Title: Hydrogenase-1 large chain (hyaB), Escherichia coli

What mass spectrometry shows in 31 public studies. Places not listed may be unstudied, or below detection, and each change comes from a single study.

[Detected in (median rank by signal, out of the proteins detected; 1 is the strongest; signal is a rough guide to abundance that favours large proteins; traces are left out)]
* cultured cells (Escherichia coli with Eggerthella lenta) | rank 130 of 1300 (1 study)
* cultured cells (Escherichia coli with Escherichia phage hildybeyeler) | rank 250 of 2400 (1 study)
* cultured cells | rank 650 of 1900 (25 studies, middle half 320 to 950)
* biofilm | rank 1000 of 2100 (2 studies, 860 to 1100)

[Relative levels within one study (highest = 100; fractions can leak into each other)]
* fractions of cultured cells: Tris/Triton X-100-soluble fraction 100, Tris-soluble fraction 29, Tris/SDS-soluble fraction 6

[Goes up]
* early stationary phase vs exponential phase [Escherichia coli K-12 DH5α cells grown in M9LB medium]: 16-fold (n=3)
* early stationary phase vs exponential phase [OOPS interphase (protein-RNA adducts) from UV-cross-linked Escherichia coli K-12 DH5α cells grown in M9LB medium]: 5-fold (n=3)

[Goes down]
* aerobic vs anaerobic growth, wild type [uropathogenic Escherichia coli CFT073 cells grown in MOPS glucose minimal medium]: 51-fold (n=3)
* fur deletion vs wild type, anaerobic growth [Escherichia coli K-12 MG1655 cells grown in MOPS glucose minimal medium]: 9.8-fold (n=3)
* aerobic vs anaerobic growth, wild type [Escherichia coli K-12 MG1655 cells grown in MOPS glucose minimal medium]: 560-fold (n=3)
* 90 min outgrowth vs stationary phase (0 min) [Escherichia coli K-12 cells growing in LB]: 2.1-fold (n=2)
* nitroxoline-resistant mutant M10 vs wild type [Escherichia coli ATCC 25922 grown to early stationary phase in Mueller-Hinton broth]: 3-fold (n=4)
* lon E240K suppressor vs rnpA49 parent, both at 30 C [Escherichia coli K-12 MG1655 cultures]: 2-fold (n=2)
* lon E240K suppressor vs rnpA49 parent, both at 40 C [Escherichia coli K-12 MG1655 cultures]: 1.7-fold (n=2)
* 5x rnpA49 amplification vs rnpA49 parent, both at 30 C [Escherichia coli K-12 MG1655 cultures]: 2.5-fold (n=2)
* 5x rnpA49 amplification vs rnpA49 parent, both at 40 C [Escherichia coli K-12 MG1655 cultures]: 2.6-fold (n=2)
* cystobactamid-resistant mutant vs wild type [Escherichia coli clinical isolate 2 cultured to early stationary phase]: 1.5-fold (n=4)
* mnmA deletion vs wild type [Escherichia coli BW25113 cells grown anaerobically in LB with nitrate]: 3.6-fold (n=3)
* 2,2'-dipyridyl (iron chelation) vs no chelator, in tusA deletion [Escherichia coli BW25113 cells grown anaerobically in LB with nitrate]: 27-fold (n=3)
* tolC ybjP double deletion vs wild type, exponential phase [Escherichia coli BW25113 cells grown in Mueller Hinton broth, exponential phase]: 1.7-fold (n=3)
* tolC ybjP double deletion vs wild type, stationary phase [Escherichia coli BW25113 cells grown in Mueller Hinton broth, stationary phase]: 1.9-fold (n=3)

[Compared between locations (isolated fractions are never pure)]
* Tris/Triton X-100-soluble fraction vs Tris-soluble fraction [Escherichia coli K-12 MG1655 cells grown in LB to early stationary phase]: 4.9-fold higher (n=3)
* Tris/SDS-soluble fraction vs Tris-soluble fraction [Escherichia coli K-12 MG1655 cells grown in LB to early stationary phase]: 4.3-fold lower (n=3)